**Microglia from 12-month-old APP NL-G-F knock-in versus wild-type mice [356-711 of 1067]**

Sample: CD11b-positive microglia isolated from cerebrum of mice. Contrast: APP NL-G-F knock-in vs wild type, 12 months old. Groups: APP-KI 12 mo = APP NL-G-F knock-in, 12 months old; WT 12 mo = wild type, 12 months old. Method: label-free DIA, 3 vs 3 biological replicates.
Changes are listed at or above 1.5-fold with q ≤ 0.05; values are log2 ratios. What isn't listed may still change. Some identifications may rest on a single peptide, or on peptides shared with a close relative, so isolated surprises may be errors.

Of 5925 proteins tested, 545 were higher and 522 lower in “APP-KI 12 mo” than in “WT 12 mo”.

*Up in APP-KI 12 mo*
* Cdk17; +1.2, 3/3 agree
* Krtcap2; +1.2, 3/3 agree
* Lgals3bp; +1.2, 3/3 agree
* Hmox1; +1.2, 3/3 agree
* Srpk2; +1.2, 3/3 agree
* Gvin1; +1.2, 3/3 agree
* Gsn; +1.2, 3/3 agree
* Slc35b2; +1.2, 3/3 agree
* Gca; +1.2, 3/3 agree
* H2-D1; +1.2, 3/3 agree
* Adss2; +1.2, 3/3 agree
* Ints7; +1.2, 3/3 agree
* Glmn; +1.2, 3/3 agree
* Sdcbp; +1.2, 3/3 agree
* Plpp3; +1.2, 3/3 agree
* Cadm1; +1.2, 3/3 agree
* Adam22; +1.2, 3/3 agree
* Mt1; +1.2, 3/3 agree
* Sil1; +1.2, 3/3 agree
* H1-5; +1.2, 3/3 agree
* Mpeg1; +1.1, 3/3 agree
* Lyz2; +1.1, 3/3 agree
* Syngr3; +1.1, 3/3 agree
* Akap5; +1.1, 3/3 agree
* Ttyh1; +1.1, 3/3 agree
* Sdf4; +1.1, 3/3 agree
* Ctc1; +1.1, 3/3 agree
* H2-T23; +1.1, 3/3 agree
* Mcm2; +1.1, 3/3 agree
* Ints11; +1.1, 3/3 agree
* Cox7c; +1.1, 3/3 agree
* Dhcr7; +1.1, 3/3 agree
* Riox1; +1.1, 3/3 agree
* Sv2b; +1.1, 3/3 agree
* Dgkz; +1.1, 3/3 agree
* Nrbf2; +1.1, 3/3 agree
* Gusb; +1.1, 3/3 agree
* Slc35e1; +1.1, 3/3 agree
* Swi5; +1.1, 3/3 agree
* Tm9sf1; +1.1, 3/3 agree
* Spryd7; +1.1, 3/3 agree
* Mcm3; +1.1, 3/3 agree
* Sec61a2; +1.1, 3/3 agree
* Capn1; +1.1, 3/3 agree
* Mrto4; +1.1, 3/3 agree
* Tm9sf4; +1.1, 3/3 agree
* Pgk1; +1.1, 3/3 agree
* Aldh1l2; +1.1, 3/3 agree
* Galnt7; +1.1, 3/3 agree
* Tmed4; +1.1, 3/3 agree
* Ptgr3; +1.1, 3/3 agree
* Rpl34; +1.1, 3/3 agree
* Sh3gl2; +1.1, 3/3 agree
* Syngap1; +1.1, 3/3 agree
* Fth1; +1.0, 3/3 agree
* Atp6ap1; +1.0, 3/3 agree
* Tapbp; +1.0, 3/3 agree
* Rfc4; +1.0, 3/3 agree
* Syp; +1.0, 3/3 agree
* Pgam2; +1.0, 3/3 agree
* Gde1; +1.0, 3/3 agree
* Yif1a; +1.0, 3/3 agree
* Katnb1; +1.0, 3/3 agree
* Gar1; +1.0, 3/3 agree
* Abcd2; +1.0, 3/3 agree
* Tax1bp1; +1.0, 3/3 agree
* Vtn; +1.0, 3/3 agree
* Dpy19l4; +1.0, 3/3 agree
* Cog2; +1.0, 3/3 agree
* Pnkd; +1.0, 3/3 agree
* Got1; +1.0, 3/3 agree
* Milr1; +1.0, 3/3 agree
* Cdk2ap1; +1.0, 3/3 agree
* Rpl28; +1.0, 3/3 agree
* Ank3; +1.0, 3/3 agree
* Tmem167a; +1.0, 3/3 agree
* Hpca; +1.0, 3/3 agree
* Tbp; +1.0, 3/3 agree
* Irf9; +1.0, 3/3 agree
* Tpi1; +1.0, 3/3 agree
* Mcm7; +1.0, 3/3 agree
* Dhrsx; +1.0, 3/3 agree
* Cux1; +1.0, 3/3 agree
* Ifitm3; +1.0, 3/3 agree
* Dctn6; +1.0, 3/3 agree
* Ints1; +1.0, 3/3 agree
* Serpinb6; +1.0, 3/3 agree
* Cln3; +1.0, 3/3 agree
* Cd180; +1.0, 3/3 agree
* Ndrg2; +1.0, 3/3 agree
* Rpl31; +1.0, 3/3 agree
* Trip4; +0.9, 3/3 agree
* Cog7; +0.9, 3/3 agree
* Pi4k2a; +0.9, 3/3 agree
* Ints2; +0.9, 3/3 agree
* Rab3d; +0.9, 3/3 agree
* Ly86; +0.9, 3/3 agree
* Npc2; +0.9, 3/3 agree
* Aldoa; +0.9, 3/3 agree
* Slc35b1; +0.9, 3/3 agree
* Ttc33; +0.9, 3/3 agree
* Rpl17; +0.9, 3/3 agree
* Rhoc; +0.9, 3/3 agree
* Cstf3; +0.9, 3/3 agree
* Aldh1l1; +0.9, 3/3 agree
* Tmem168; +0.9, 3/3 agree
* Gpr84; +0.9, 3/3 agree
* Pfas; +0.9, 3/3 agree
* Ap1s1; +0.9, 3/3 agree
* Pkm; +0.9, 3/3 agree
* Gorasp2; +0.9, 3/3 agree
* Bst2; +0.9, 3/3 agree
* Nle1; +0.9, 3/3 agree
* Colgalt1; +0.9, 3/3 agree
* Rpl24; +0.9, 3/3 agree
* Sh3bgrl; +0.9, 3/3 agree
* Nucb2; +0.9, 3/3 agree
* Fam3c; +0.9, 3/3 agree
* Lyplal1; +0.9, 3/3 agree
* Pgam1; +0.9, 3/3 agree
* Raf1; +0.9, 3/3 agree
* Tmem205; +0.9, 3/3 agree
* P2rx4; +0.9, 3/3 agree
* Nenf; +0.9, 3/3 agree
* Cpne5; +0.9, 3/3 agree
* Ncald; +0.9, 3/3 agree
* Coq7; +0.9, 3/3 agree
* Cstb; +0.9, 3/3 agree
* Stn1; +0.9, 3/3 agree
* Pelp1; +0.9, 3/3 agree
* Mcm5; +0.9, 3/3 agree
* Plgrkt; +0.9, 3/3 agree
* Ap4s1; +0.9, 3/3 agree
* Mgst3; +0.9, 3/3 agree
* Tmed9; +0.9, 3/3 agree
* Nfasc; +0.9, 3/3 agree
* Gpm6a; +0.9, 3/3 agree
* Acox3; +0.9, 3/3 agree
* Nol7; +0.9, 2/2 agree
* Srgap3; +0.9, 3/3 agree
* Sel1l; +0.9, 3/3 agree
* Slc30a3; +0.9, 3/3 agree
* Gpi; +0.9, 3/3 agree
* Ank2; +0.9, 3/3 agree
* Rnasek; +0.9, 3/3 agree
* Dhx32; +0.9, 3/3 agree
* Arfrp1; +0.9, 3/3 agree
* Pfkl; +0.9, 3/3 agree
* Rpl19; +0.9, 3/3 agree
* Golga4; +0.9, 3/3 agree
* Tpd52; +0.9, 3/3 agree
* Tap2; +0.9, 3/3 agree
* Rars2; +0.9, 3/3 agree
* Tex10; +0.9, 3/3 agree
* Atp6v0a1; +0.8, 3/3 agree
* Rpl18a; +0.8, 3/3 agree
* Hip1; +0.8, 3/3 agree
* Rpl21; +0.8, 3/3 agree
* Erlec1; +0.8, 3/3 agree
* Cog8; +0.8, 3/3 agree
* Atp1b3; +0.8, 3/3 agree
* Arfgap3; +0.8, 3/3 agree
* Nmd3; +0.8, 3/3 agree
* Cd48; +0.8, 3/3 agree
* Fasn; +0.8, 3/3 agree
* Bola2; +0.8, 3/3 agree
* Aplp2; +0.8, 3/3 agree
* Plrg1; +0.8, 3/3 agree
* Cog5; +0.8, 3/3 agree
* Tmem97; +0.8, 3/3 agree
* Pml; +0.8, 3/3 agree
* Cdc23; +0.8, 3/3 agree
* Scpep1; +0.8, 3/3 agree
* Aacs; +0.8, 3/3 agree
* Rpl27; +0.8, 3/3 agree
* Ubtf; +0.8, 3/3 agree
* Xdh; +0.8, 3/3 agree
* Sardh; +0.8, 3/3 agree

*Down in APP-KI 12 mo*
* Ccdc50; -1.1, 3/3 agree
* Epha2; -1.1, 3/3 agree
* Fmnl3; -1.1, 3/3 agree
* Clec5a; -1.1, 3/3 agree
* Tmem100; -1.1, 3/3 agree
* Bin2; -1.1, 3/3 agree
* Fnbp1; -1.1, 3/3 agree
* Gng2; -1.1, 3/3 agree
* Numb; -1.1, 3/3 agree
* Usp24; -1.0, 3/3 agree
* Myo1g; -1.0, 3/3 agree
* Rps6ka1; -1.0, 3/3 agree
* Plscr3; -1.0, 3/3 agree
* Dip2b; -1.0, 3/3 agree
* Gngt2; -1.0, 3/3 agree
* Rap2c; -1.0, 3/3 agree
* Tjp1; -1.0, 3/3 agree
* Tagln; -1.0, 3/3 agree
* Gna12; -1.0, 3/3 agree
* Fmnl2; -1.0, 3/3 agree
* Fgd2; -1.0, 3/3 agree
* Ncoa5; -1.0, 3/3 agree
* Evi5; -1.0, 3/3 agree
* Dock10; -1.0, 3/3 agree
* Rgs10; -1.0, 3/3 agree
* Numbl; -1.0, 3/3 agree
* Slmap; -1.0, 3/3 agree
* Nid1; -1.0, 3/3 agree
* H2bc7/H2bc3/H2bc12/…; -1.0, 3/3 agree
* Ophn1; -1.0, 3/3 agree
* Mpi; -1.0, 3/3 agree
* Pxk; -1.0, 3/3 agree
* Idh2; -1.0, 3/3 agree
* Gpr34; -1.0, 3/3 agree
* Hras; -1.0, 3/3 agree
* Tpm3; -1.0, 3/3 agree
* Rap1b; -1.0, 3/3 agree
* Ckb; -1.0, 3/3 agree
* Prxl2b; -1.0, 3/3 agree
* Pik3r5; -1.0, 3/3 agree
* P2ry13; -1.0, 3/3 agree
* Yes1; -1.0, 3/3 agree
* B3galnt1; -1.0, 3/3 agree
* Smad1; -1.0, 3/3 agree
* Tpmt; -1.0, 3/3 agree
* Gnai2; -1.0, 3/3 agree
* Ube2d1; -1.0, 3/3 agree
* Prkcd; -1.0, 3/3 agree
* Pdlim5; -1.0, 3/3 agree
* Tlr3; -1.0, 3/3 agree
* Gnb2; -0.9, 3/3 agree
* Erbin; -0.9, 3/3 agree
* Strada; -0.9, 2/2 agree
* Cpe; -0.9, 3/3 agree
* Tfe3; -0.9, 3/3 agree
* Ltc4s; -0.9, 3/3 agree
* Sipa1l1; -0.9, 3/3 agree
* Abca2; -0.9, 3/3 agree
* H3-5/H3-3a; -0.9, 3/3 agree
* Cebpzos; -0.9, 3/3 agree
* Smox; -0.9, 3/3 agree
* Abca1; -0.9, 3/3 agree
* Neu4; -0.9, 3/3 agree
* Pts; -0.9, 3/3 agree
* Hpgds; -0.9, 3/3 agree
* Mrpl35; -0.9, 3/3 agree
* Entpd1; -0.9, 3/3 agree
* Gab2; -0.9, 3/3 agree
* Phyhd1; -0.9, 3/3 agree
* Gng5; -0.9, 3/3 agree
* Ralb; -0.9, 3/3 agree
* Hck; -0.9, 3/3 agree
* Tppp; -0.9, 3/3 agree
* Lamtor5; -0.9, 3/3 agree
* Cops9; -0.9, 3/3 agree
* Csad; -0.9, 3/3 agree
* Epb41l2; -0.9, 3/3 agree
* Dusp22; -0.9, 2/2 agree
* Rp2; -0.9, 3/3 agree
* Septin10; -0.9, 3/3 agree
* Uqcc4; -0.9, 3/3 agree
* Cep170; -0.9, 3/3 agree
* Lair1; -0.9, 3/3 agree
* Abca9; -0.9, 3/3 agree
* Lpcat2; -0.9, 3/3 agree
* UPF0235 protein C15orf40 homolog (Q9CRC3); -0.9, 3/3 agree
* Plxdc1; -0.9, 3/3 agree
* Anxa1; -0.9, 3/3 agree
* Abi3; -0.9, 3/3 agree
* Ctbs; -0.9, 3/3 agree
* Itch; -0.9, 3/3 agree
* Gmfg; -0.9, 3/3 agree
* D3Ertd751e; -0.9, 3/3 agree
* Gpd1; -0.9, 3/3 agree
* Igsf6; -0.9, 3/3 agree
* Macroh2a1; -0.9, 3/3 agree
* Marcks; -0.9, 3/3 agree
* Prkab1; -0.9, 3/3 agree
* Zmat2; -0.9, 3/3 agree
* Dok1; -0.9, 3/3 agree
* Itprid2; -0.9, 3/3 agree
* Tpm2; -0.9, 3/3 agree
* Borcs5; -0.9, 3/3 agree
* Csf1r; -0.8, 3/3 agree
* Cmtm6; -0.8, 3/3 agree
* Elp4; -0.8, 3/3 agree
* Blvrb; -0.8, 3/3 agree
* Hykk; -0.8, 3/3 agree
* Icam1; -0.8, 3/3 agree
* Vasp; -0.8, 3/3 agree
* Chmp2b; -0.8, 3/3 agree
* Coro1b; -0.8, 3/3 agree
* Gnb1; -0.8, 3/3 agree
* Ldhb; -0.8, 3/3 agree
* Arsa; -0.8, 3/3 agree
* Pgcka1; -0.8, 3/3 agree
* Bid; -0.8, 3/3 agree
* Otulinl; -0.8, 3/3 agree
* Tfeb; -0.8, 3/3 agree
* Itgav; -0.8, 3/3 agree
* Ester hydrolase C11orf54 homolog (Q91V76); -0.8, 3/3 agree
* Adgrg1; -0.8, 3/3 agree
* Exoc1; -0.8, 3/3 agree
* Tbc1d10b; -0.8, 3/3 agree
* Stk26; -0.8, 3/3 agree
* Map4k4; -0.8, 3/3 agree
* Rps6ka3; -0.8, 3/3 agree
* Cyrib; -0.8, 3/3 agree
* Sort1; -0.8, 3/3 agree
* Rap1a; -0.8, 3/3 agree
* Itpr3; -0.8, 3/3 agree
* Med24; -0.8, 3/3 agree
* Sash3; -0.8, 3/3 agree
* Sqor; -0.8, 3/3 agree
* Ifngr1; -0.8, 3/3 agree
* Bpgm; -0.8, 3/3 agree
* Mvb12b; -0.8, 3/3 agree
* Snta1; -0.8, 3/3 agree
* Arsg; -0.8, 3/3 agree
* Exoc8; -0.8, 3/3 agree
* Rbsn; -0.8, 3/3 agree
* Map3k3; -0.8, 3/3 agree
* Crlf3; -0.8, 3/3 agree
* Ubxn1; -0.8, 3/3 agree
* Ccdc30; -0.8, 3/3 agree
* Rab10; -0.8, 3/3 agree
* Taok1; -0.8, 3/3 agree
* Smim1; -0.8, 3/3 agree
* Arl15; -0.8, 3/3 agree
* Spart; -0.8, 3/3 agree
* Bco2; -0.8, 3/3 agree
* Snx17; -0.8, 3/3 agree
* P2rx7; -0.8, 3/3 agree
* Rassf2; -0.8, 3/3 agree
* Map1s; -0.8, 3/3 agree
* Was; -0.8, 3/3 agree
* Nfatc2; -0.8, 3/3 agree
* Lgals8; -0.8, 3/3 agree
* Trim65; -0.8, 3/3 agree
* Ano6; -0.8, 3/3 agree
* Plcg1; -0.8, 3/3 agree
* Bin1; -0.8, 3/3 agree
* Rras; -0.8, 3/3 agree
* Rac2; -0.8, 3/3 agree
* Gpld1; -0.8, 3/3 agree
* Arhgap12; -0.8, 3/3 agree
* Akr1b8; -0.8, 3/3 agree
* Golga7; -0.8, 3/3 agree
* Ddah2; -0.8, 3/3 agree
* Atp8a2; -0.8, 3/3 agree
* Tyw3; -0.8, 3/3 agree
* Plxnb2; -0.8, 3/3 agree
* Arhgap27; -0.8, 3/3 agree
* Wipf1; -0.8, 3/3 agree
* Vps37b; -0.8, 3/3 agree
* Rras2; -0.8, 3/3 agree
* Pkn1; -0.8, 3/3 agree
* Cd300a; -0.8, 3/3 agree